rok (Repressor Rok), Bacillus subtilis

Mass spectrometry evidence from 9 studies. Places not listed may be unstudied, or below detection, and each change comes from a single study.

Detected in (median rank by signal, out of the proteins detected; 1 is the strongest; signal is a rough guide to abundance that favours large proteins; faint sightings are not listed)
  pellicle biofilm; #600 of 2500 (1 study)
  cultured cells; #560 of 1600 (7 studies, 140 to 660)
  spores and germinating cells; #740 of 1500 (1 study)

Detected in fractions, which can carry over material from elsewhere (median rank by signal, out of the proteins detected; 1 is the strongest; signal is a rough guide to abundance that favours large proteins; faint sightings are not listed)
  cultured cells, soluble fraction; #490 of 1700 (1 study)

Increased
  Bacillus subtilis PY79 wild-type cells | 3% ethanol (60 min) vs untreated | 1.6x (n=3)
  Bacillus subtilis PY79 cells with clean deletion of rsbRA-rsbS and all other stressosome components | 3% ethanol (60 min) vs untreated, in stressosome deletion strain | 1.6x (n=3)
  Bacillus subtilis PY79 cells with stop codons in rsbRA and rsbS and deletion of other stressosome components | 3% ethanol (60 min) vs untreated, in rsbRA/rsbS stop-codon strain | 1.7x (n=3)